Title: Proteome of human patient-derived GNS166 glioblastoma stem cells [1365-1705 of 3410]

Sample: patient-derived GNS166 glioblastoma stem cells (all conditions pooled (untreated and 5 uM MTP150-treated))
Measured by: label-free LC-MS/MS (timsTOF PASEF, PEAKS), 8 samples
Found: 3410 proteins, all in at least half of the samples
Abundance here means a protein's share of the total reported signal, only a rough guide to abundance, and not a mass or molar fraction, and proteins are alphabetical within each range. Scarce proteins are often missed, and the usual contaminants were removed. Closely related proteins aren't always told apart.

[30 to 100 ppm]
Symbol,Protein id,Protein
AAK1,Q2M2I8,AP2-associated protein kinase 1
ABCF3,Q9NUQ8,ATP-binding cassette sub-family F member 3
ACOX1,Q15067,Peroxisomal acyl-coenzyme A oxidase 1
ACSL1,P33121,Long-chain-fatty-acid--CoA ligase 1
ADGRE5,P48960,Adhesion G protein-coupled receptor E5
ADK,P55263,Adenosine kinase
ADNP,Q9H2P0,Activity-dependent neuroprotector homeobox protein
AK1,P00568,Adenylate kinase isoenzyme 1
AK3,Q9UIJ7,"GTP:AMP phosphotransferase AK3, mitochondrial"
AKR1A1,P14550,Aldo-keto reductase family 1 member A1
ALDH6A1,Q02252,"Methylmalonate-semialdehyde/malonate-semialdehyde dehydrogenase [acylating], mitochondrial"
AP3M1,Q9Y2T2,AP-3 complex subunit mu-1
APRT,P07741,Adenine phosphoribosyltransferase
AQR,O60306,RNA helicase aquarius
ARL1,P40616,ADP-ribosylation factor-like protein 1
ARL3,P36405,ADP-ribosylation factor-like protein 3
ARL6IP1,Q15041,ADP-ribosylation factor-like protein 6-interacting protein 1
ARPC5,O15511,Actin-related protein 2/3 complex subunit 5
ATG3,Q9NT62,Ubiquitin-like-conjugating enzyme ATG3
ATP1B1,P05026,Sodium/potassium-transporting ATPase subunit beta-1
ATP2B1,P20020,Plasma membrane calcium-transporting ATPase 1
ATP2B4,P23634,Plasma membrane calcium-transporting ATPase 4
ATP6AP2,O75787,Renin receptor
ATP6V0D1,P61421,V-type proton ATPase subunit d 1
ATP6V1D,Q9Y5K8,V-type proton ATPase subunit D
ATP6V1E1,P36543,V-type proton ATPase subunit E 1
ATP6V1H,Q9UI12,V-type proton ATPase subunit H
BAIAP2,Q9UQB8,BAR/IMD domain-containing adapter protein 2
BANF1,O75531,Barrier-to-autointegration factor
BAX,Q07812,Apoptosis regulator BAX
BAZ1B,Q9UIG0,Tyrosine-protein kinase BAZ1B
BCAS2,O75934,Pre-mRNA-splicing factor SPF27
BCAT2,O15382,"Branched-chain-amino-acid aminotransferase, mitochondrial"
BCCIP,Q9P287,BRCA2 and CDKN1A-interacting protein
BRD2,P25440,Bromodomain-containing protein 2
BRIX1,Q8TDN6,Ribosome biogenesis protein BRX1 homolog
BTAF1,O14981,TATA-binding protein-associated factor 172
CARHSP1,Q9Y2V2,Calcium-regulated heat-stable protein 1
CASK,O14936,Peripheral plasma membrane protein CASK
CBX1,P83916,Chromobox protein homolog 1
CBX5,P45973,Chromobox protein homolog 5
CCAR1,Q8IX12,Cell division cycle and apoptosis regulator protein 1
CCDC124,Q96CT7,Coiled-coil domain-containing protein 124
CD63,P08962,CD63 antigen
CDK11B,P21127,Cyclin-dependent kinase 11B
CDK4,P11802,Cyclin-dependent kinase 4
CDK5,Q00535,Cyclin-dependent kinase 5
CDK5RAP3,Q96JB5,CDK5 regulatory subunit-associated protein 3
CDKN2AIP,Q9NXV6,CDKN2A-interacting protein
CEMIP2,Q9UHN6,Cell surface hyaluronidase CEMIP2
CHORDC1,Q9UHD1,Cysteine and histidine-rich domain-containing protein 1
CISD2,Q8N5K1,CDGSH iron-sulfur domain-containing protein 2
CLASP1,Q7Z460,CLIP-associating protein 1
CLGN,O14967,Calmegin
CLUH,O75153,Clustered mitochondria protein homolog
COL14A1,Q05707,Collagen alpha-1(XIV) chain
COPS7A,Q9UBW8,COP9 signalosome complex subunit 7a
COPZ1,P61923,Coatomer subunit zeta-1
CORO1B,Q9BR76,Coronin-1B
CPSF6,Q16630,Cleavage and polyadenylation specificity factor subunit 6
CRIP2,P52943,Cysteine-rich protein 2
CSNK1A1,P48729,Casein kinase I isoform alpha
CSRP1,P21291,Cysteine and glycine-rich protein 1
CSTF1,Q05048,Cleavage stimulation factor subunit 1
CYB5A,P00167,Cytochrome b5
CYP51A1,Q16850,Lanosterol 14-alpha demethylase
DAD1,P61803,Dolichyl-diphosphooligosaccharide--protein glycosyltransferase subunit DAD1
DARS2,Q6PI48,"Aspartate--tRNA ligase, mitochondrial"
DCTD,P32321,Deoxycytidylate deaminase
DDT,P30046,D-dopachrome decarboxylase
DDX19A,Q9NUU7,ATP-dependent RNA helicase DDX19A
DDX24,Q9GZR7,ATP-dependent RNA helicase DDX24
DDX42,Q86XP3,ATP-dependent RNA helicase DDX42
DENR,O43583,Density-regulated protein
DERL1,Q9BUN8,Derlin-1
DNAJA2,O60884,DnaJ homolog subfamily A member 2
DNAJC8,O75937,DnaJ homolog subfamily C member 8
DOCK7,Q96N67,Dedicator of cytokinesis protein 7
DRG1,Q9Y295,Developmentally-regulated GTP-binding protein 1
DUT,P33316,"Deoxyuridine 5'-triphosphate nucleotidohydrolase, mitochondrial"
EIF2B4,Q9UI10,Translation initiation factor eIF2B subunit delta
EIF3K,Q9UBQ5,Eukaryotic translation initiation factor 3 subunit K
EIF4A2,Q14240,Eukaryotic initiation factor 4A-II
ELOB,Q15370,Elongin-B
ELOVL5,Q9NYP7,Very long chain fatty acid elongase 5
ELP1,O95163,Elongator complex protein 1
EML2,O95834,Echinoderm microtubule-associated protein-like 2
EPDR1,Q9UM22,Mammalian ependymin-related protein 1
EPN1,Q9Y6I3,Epsin-1
ERGIC1,Q969X5,Endoplasmic reticulum-Golgi intermediate compartment protein 1
ETHE1,O95571,"Persulfide dioxygenase ETHE1, mitochondrial"
EXOC1,Q9NV70,Exocyst complex component 1
FAF1,Q9UNN5,FAS-associated factor 1
FAH,P16930,Fumarylacetoacetase
FAM120A,Q9NZB2,Constitutive coactivator of PPAR-gamma-like protein 1
FAM98A,Q8NCA5,Protein FAM98A
FAM98B,Q52LJ0,Protein FAM98B
FERMT2,Q96AC1,Fermitin family homolog 2
FHL1,Q13642,Four and a half LIM domains protein 1
FHL2,Q14192,Four and a half LIM domains protein 2
FIP1L1,Q6UN15,Pre-mRNA 3'-end-processing factor FIP1
FN3KRP,Q9HA64,Ketosamine-3-kinase
FTSJ3,Q8IY81,pre-rRNA 2'-O-ribose RNA methyltransferase FTSJ3
GALNT2,Q10471,Polypeptide N-acetylgalactosaminyltransferase 2
GATD3,P0DPI2,"Glutamine amidotransferase-like class 1 domain-containing protein 3, mitochondrial"
GCLM,P48507,Glutamate--cysteine ligase regulatory subunit
GFPT2,O94808,Glutamine--fructose-6-phosphate aminotransferase [isomerizing] 2
GGCT,O75223,Gamma-glutamylcyclotransferase
GLIPR2,Q9H4G4,Golgi-associated plant pathogenesis-related protein 1
GMPPA,Q96IJ6,Mannose-1-phosphate guanylyltransferase regulatory subunit alpha
GOLGA2,Q08379,Golgin subfamily A member 2
GON7,Q9BXV9,EKC/KEOPS complex subunit GON7
GPAT3,Q53EU6,Glycerol-3-phosphate acyltransferase 3
GRWD1,Q9BQ67,Glutamate-rich WD repeat-containing protein 1
GSTM1,P09488,Glutathione S-transferase Mu 1
GYS1,P13807,"Glycogen [starch] synthase, muscle"
H2AC20,Q16777,Histone H2A type 2-C
H2AC21,Q8IUE6,Histone H2A type 2-B
HBS1L,Q9Y450,HBS1-like protein
HDAC1,Q13547,Histone deacetylase 1
HDAC2,Q92769,Histone deacetylase 2
HLA-C,P10321,"HLA class I histocompatibility antigen, C alpha chain"
HMCES,Q96FZ2,Abasic site processing protein HMCES
HMGN1,P05114,Non-histone chromosomal protein HMG-14
HNRNPLL,Q8WVV9,Heterogeneous nuclear ribonucleoprotein L-like
HPF1,Q9NWY4,Histone PARylation factor 1
ICMT,O60725,Protein-S-isoprenylcysteine O-methyltransferase
IFT25,Q9Y547,Intraflagellar transport protein 25 homolog
IGF2BP2,Q9Y6M1,Insulin-like growth factor 2 mRNA-binding protein 2
IGFBP7,Q16270,Insulin-like growth factor-binding protein 7
IK,Q13123,Protein Red
ILK,Q13418,Scaffold protein ILK
ITGB4,P16144,Integrin beta-4
ITPA,Q9BY32,Inosine triphosphate pyrophosphatase
KDM1A,O60341,Lysine-specific histone demethylase 1A
KIF11,P52732,Kinesin-like protein KIF11
KIF13B,Q9NQT8,Kinesin-like protein KIF13B
KIF4A,O95239,Chromosome-associated kinesin KIF4A
KLC1,Q07866,Kinesin light chain 1
KPNA6,O60684,Importin subunit alpha-7
LAMB1,P07942,Laminin subunit beta-1
LAMB2,P55268,Laminin subunit beta-2
LAMTOR1,Q6IAA8,Ragulator complex protein LAMTOR1
LARS2,Q15031,"Leucine--tRNA ligase, mitochondrial"
LBR,Q14739,Delta(14)-sterol reductase LBR
LDLR,P01130,Low-density lipoprotein receptor
LEMD2,Q8NC56,LEM domain-containing protein 2
LPCAT2,Q7L5N7,Lysophosphatidylcholine acyltransferase 2
LRATD2,Q96KN1,Protein LRATD2
LUC7L,Q9NQ29,Putative RNA-binding protein Luc7-like 1
LUC7L3,O95232,Luc7-like protein 3
M6PR,P20645,Cation-dependent mannose-6-phosphate receptor
MALT1,Q9UDY8,Mucosa-associated lymphoid tissue lymphoma translocation protein 1
MAN2A1,Q16706,Alpha-mannosidase 2
MAN2B1,O00754,Lysosomal alpha-mannosidase
MAP2K3,P46734,Dual specificity mitogen-activated protein kinase kinase 3
MCU,Q8NE86,"Calcium uniporter protein, mitochondrial"
MDC1,Q14676,Mediator of DNA damage checkpoint protein 1
METAP2,P50579,Methionine aminopeptidase 2
MKI67,P46013,Proliferation marker protein Ki-67
MRPL12,P52815,Large ribosomal subunit protein bL12m
MRPL28,Q13084,Large ribosomal subunit protein bL28m
MRPS22,P82650,Small ribosomal subunit protein mS22
MRPS25,P82663,Small ribosomal subunit protein mS25
MRPS31,Q92665,Small ribosomal subunit protein mS31
MRRF,Q96E11,"Ribosome-recycling factor, mitochondrial"
MT-CO1,P00395,Cytochrome c oxidase subunit 1
MTA2,O94776,Metastasis-associated protein MTA2
MTHFD2,P13995,"Bifunctional methylenetetrahydrofolate dehydrogenase/cyclohydrolase, mitochondrial"
MTREX,P42285,Exosome RNA helicase MTR4
MVK,Q03426,Mevalonate kinase
MXRA7,P84157,Matrix-remodeling-associated protein 7
MYDGF,Q969H8,Myeloid-derived growth factor
NAA50,Q9GZZ1,N-alpha-acetyltransferase 50
NAT10,Q9H0A0,RNA cytidine acetyltransferase
NCAM1,P13591,Neural cell adhesion molecule 1
NCAPD2,Q15021,Condensin complex subunit 1
NDUFA13,Q9P0J0,NADH dehydrogenase [ubiquinone] 1 alpha subcomplex subunit 13
NDUFA4,O00483,Cytochrome c oxidase subunit NDUFA4
NDUFS3,O75489,"NADH dehydrogenase [ubiquinone] iron-sulfur protein 3, mitochondrial"
NDUFS8,O00217,"NADH dehydrogenase [ubiquinone] iron-sulfur protein 8, mitochondrial"
NDUFV1,P49821,"NADH dehydrogenase [ubiquinone] flavoprotein 1, mitochondrial"
NEDD4L,Q96PU5,E3 ubiquitin-protein ligase NEDD4-like
NFS1,Q9Y697,Cysteine desulfurase
NIPSNAP2,O75323,Protein NipSnap homolog 2
NIT1,Q86X76,Deaminated glutathione amidase
NOC2L,Q9Y3T9,Nucleolar complex protein 2 homolog
NOL6,Q9H6R4,Nucleolar protein 6
NOLC1,Q14978,Nucleolar and coiled-body phosphoprotein 1
NPC2,P61916,NPC intracellular cholesterol transporter 2
NT5C2,P49902,Cytosolic purine 5'-nucleotidase
NTPCR,Q9BSD7,Cancer-related nucleoside-triphosphatase
NUP107,P57740,Nuclear pore complex protein Nup107
NUP85,Q9BW27,Nuclear pore complex protein Nup85
OPA1,O60313,"Dynamin-like GTPase OPA1, mitochondrial"
OSBPL11,Q9BXB4,Oxysterol-binding protein-related protein 11
OSBPL9,Q96SU4,Oxysterol-binding protein-related protein 9
PABPN1,Q86U42,Polyadenylate-binding protein 2
PACSIN2,Q9UNF0,Protein kinase C and casein kinase substrate in neurons protein 2
PANK4,Q9NVE7,4'-phosphopantetheine phosphatase
PAPSS1,O43252,Bifunctional 3'-phosphoadenosine 5'-phosphosulfate synthase 1
PARVA,Q9NVD7,Alpha-parvin
PC,P11498,"Pyruvate carboxylase, mitochondrial"
PCYOX1,Q9UHG3,Prenylcysteine oxidase 1
PDAP1,Q13442,28 kDa heat- and acid-stable phosphoprotein
PDCD10,Q9BUL8,Programmed cell death protein 10
PDE12,Q6L8Q7,"2',5'-phosphodiesterase 12"
PDLIM4,P50479,PDZ and LIM domain protein 4
PDS5B,Q9NTI5,Sister chromatid cohesion protein PDS5 homolog B
PEPD,P12955,Xaa-Pro dipeptidase
PFDN2,Q9UHV9,Prefoldin subunit 2
PFDN4,Q9NQP4,Prefoldin subunit 4
PGM2L1,Q6PCE3,"Glucose 1,6-bisphosphate synthase"
PGM3,O95394,Phosphoacetylglucosamine mutase
PHAX,Q9H814,Phosphorylated adapter RNA export protein
PHF6,Q8IWS0,PHD finger protein 6
PIGS,Q96S52,GPI-anchor transamidase component PIGS
PLCG1,P19174,"1-phosphatidylinositol 4,5-bisphosphate phosphodiesterase gamma-1"
PLD3,Q8IV08,5'-3' exonuclease PLD3
POGLUT2,Q6UW63,Protein O-glucosyltransferase 2
POLDIP2,Q9Y2S7,Polymerase delta-interacting protein 2
PON2,Q15165,Serum paraoxonase/arylesterase 2
POP1,Q99575,Ribonucleases P/MRP protein subunit POP1
PPID,Q08752,Peptidyl-prolyl cis-trans isomerase D
PPIL1,Q9Y3C6,Peptidyl-prolyl cis-trans isomerase-like 1
PPP3CA,Q08209,Protein phosphatase 3 catalytic subunit alpha
PPT1,P50897,Palmitoyl-protein thioesterase 1
PRKAB1,Q9Y478,5'-AMP-activated protein kinase subunit beta-1
PRPS1,P60891,Ribose-phosphate pyrophosphokinase 1
PRRC1,Q96M27,Protein PRRC1
PRXL2A,Q9BRX8,Peroxiredoxin-like 2A
PSMB9,P28065,Proteasome subunit beta type-9
PSMD8,P48556,26S proteasome non-ATPase regulatory subunit 8
PTCD3,Q96EY7,Small ribosomal subunit protein mS39
PTPN23,Q9H3S7,Tyrosine-protein phosphatase non-receptor type 23
PUM3,Q15397,Pumilio homolog 3
PURA,Q00577,Transcriptional activator protein Pur-alpha
PURB,Q96QR8,Transcriptional regulator protein Pur-beta
RAB18,Q9NP72,Ras-related protein Rab-18
RAB1B,Q9H0U4,Ras-related protein Rab-1B
RAB31,Q13636,Ras-related protein Rab-31
RAB35,Q15286,Ras-related protein Rab-35
RAB5A,P20339,Ras-related protein Rab-5A
RAD21,O60216,Double-strand-break repair protein rad21 homolog
RALA,P11233,Ras-related protein Ral-A
RANBP3,Q9H6Z4,Ran-binding protein 3
RANBP9,Q96S59,Ran-binding protein 9
RAP1GDS1,P52306,Rap1 GTPase-GDP dissociation stimulator 1
RBM10,P98175,RNA-binding protein 10
RBM12B,Q8IXT5,RNA-binding protein 12B
RBM25,P49756,RNA-binding protein 25
RBM4,Q9BWF3,RNA-binding protein 4
RFC1,P35251,Replication factor C subunit 1
RHEB,Q15382,GTP-binding protein Rheb
RIPK1,Q13546,Receptor-interacting serine/threonine-protein kinase 1
RMDN1,Q96DB5,Regulator of microtubule dynamics protein 1
ROCK2,O75116,Rho-associated protein kinase 2
RPA2,P15927,Replication protein A 32 kDa subunit
RPF2,Q9H7B2,Ribosome production factor 2 homolog
S100A11,P31949,Protein S100-A11
SAR1A,Q9NR31,Small COPII coat GTPase SAR1A
SCAMP3,O14828,Secretory carrier-associated membrane protein 3
SCCPDH,Q8NBX0,Saccharopine dehydrogenase-like oxidoreductase
SCYL2,Q6P3W7,SCY1-like protein 2
SEC11A,P67812,Signal peptidase complex catalytic subunit SEC11A
SEC16A,O15027,Protein transport protein Sec16A
SEH1L,Q96EE3,Nucleoporin SEH1
SEPHS1,P49903,"Selenide, water dikinase 1"
SH3GL1,Q99961,Endophilin-A2
SH3GLB1,Q9Y371,Endophilin-B1
SIGMAR1,Q99720,Sigma non-opioid intracellular receptor 1
SKIC3,Q6PGP7,Superkiller complex protein 3
SKIC8,Q9GZS3,Superkiller complex protein 8
SLC25A13,Q9UJS0,"Electrogenic aspartate/glutamate antiporter SLC25A13, mitochondrial"
SNRPF,P62306,Small nuclear ribonucleoprotein F
SNW1,Q13573,SNW domain-containing protein 1
SNX1,Q13596,Sorting nexin-1
SNX4,O95219,Sorting nexin-4
SNX6,Q9UNH7,Sorting nexin-6
SOAT1,P35610,Sterol O-acyltransferase 1
SRI,P30626,Sorcin
SRM,P19623,Spermidine synthase
SRPK1,Q96SB4,SRSF protein kinase 1
SRSF11,Q05519,Serine/arginine-rich splicing factor 11
SRSF6,Q13247,Serine/arginine-rich splicing factor 6
SSR1,P43307,Translocon-associated protein subunit alpha
STIM1,Q13586,Stromal interaction molecule 1
STK24,Q9Y6E0,Serine/threonine-protein kinase 24
STK3,Q13188,Serine/threonine-protein kinase 3
SUGT1,Q9Y2Z0,Protein SGT1 homolog
SUPT6H,Q7KZ85,Transcription elongation factor SPT6
TACO1,Q9BSH4,Translational activator of cytochrome c oxidase 1
TAP1,Q03518,Antigen peptide transporter 1
TAP2,Q03519,Antigen peptide transporter 2
TAPBP,O15533,Tapasin
TBCB,Q99426,Tubulin-folding cofactor B
TBL1XR1,Q9BZK7,F-box-like/WD repeat-containing protein TBL1XR1
TBL3,Q12788,Transducin beta-like protein 3
TCERG1,O14776,Transcription elongation regulator 1
TIMM50,Q3ZCQ8,Mitochondrial import inner membrane translocase subunit TIM50
TM9SF3,Q9HD45,Transmembrane 9 superfamily member 3
TMA7,Q9Y2S6,Translation machinery-associated protein 7
TMX4,Q9H1E5,Thioredoxin-related transmembrane protein 4
TNKS1BP1,Q9C0C2,182 kDa tankyrase-1-binding protein
TPMT,P51580,Thiopurine S-methyltransferase
TPX2,Q9ULW0,Targeting protein for Xklp2
TRMT112,Q9UI30,Multifunctional methyltransferase subunit TRM112-like protein
TRMT6,Q9UJA5,tRNA (adenine(58)-N(1))-methyltransferase non-catalytic subunit TRM6
TRMT61A,Q96FX7,tRNA (adenine(58)-N(1))-methyltransferase catalytic subunit TRMT61A
TSFM,P43897,"Elongation factor Ts, mitochondrial"
TXNDC12,O95881,Thioredoxin domain-containing protein 12
TXNDC17,Q9BRA2,Thioredoxin domain-containing protein 17
UBE2H,P62256,Ubiquitin-conjugating enzyme E2 H
UBE2V1,Q13404,Ubiquitin-conjugating enzyme E2 variant 1
UBQLN2,Q9UHD9,Ubiquilin-2
UBXN7,O94888,UBX domain-containing protein 7
UCHL5,Q9Y5K5,Ubiquitin carboxyl-terminal hydrolase isozyme L5
UFD1,Q92890,Ubiquitin recognition factor in ER-associated degradation protein 1
UQCRB,P14927,Cytochrome b-c1 complex subunit 7
UQCRFS1,P47985,"Cytochrome b-c1 complex subunit Rieske, mitochondrial"
UQCRQ,O14949,Cytochrome b-c1 complex subunit 8
USP10,Q14694,Ubiquitin carboxyl-terminal hydrolase 10
UTP20,O75691,Small subunit processome component 20 homolog
VAMP3,Q15836,Vesicle-associated membrane protein 3
VASP,P50552,Vasodilator-stimulated phosphoprotein
VBP1,P61758,Prefoldin subunit 3
VPS4A,Q9UN37,Vacuolar protein sorting-associated protein 4A
VPS4B,O75351,Vacuolar protein sorting-associated protein 4B
VTA1,Q9NP79,Vacuolar protein sorting-associated protein VTA1 homolog
WDR43,Q15061,WD repeat-containing protein 43
WDR5,P61964,WD repeat-containing protein 5
WDR6,Q9NNW5,tRNA (34-2'-O)-methyltransferase regulator WDR6
WDR82,Q6UXN9,WD repeat-containing protein 82
XPO7,Q9UIA9,Exportin-7
XPOT,O43592,Exportin-T
YARS2,Q9Y2Z4,"Tyrosine--tRNA ligase, mitochondrial"
YTHDF2,Q9Y5A9,YTH domain-containing family protein 2
YTHDF3,Q7Z739,YTH domain-containing family protein 3
ZFR,Q96KR1,Zinc finger RNA-binding protein
ZRANB2,O95218,Zinc finger Ran-binding domain-containing protein 2
ZYX,Q15942,Zyxin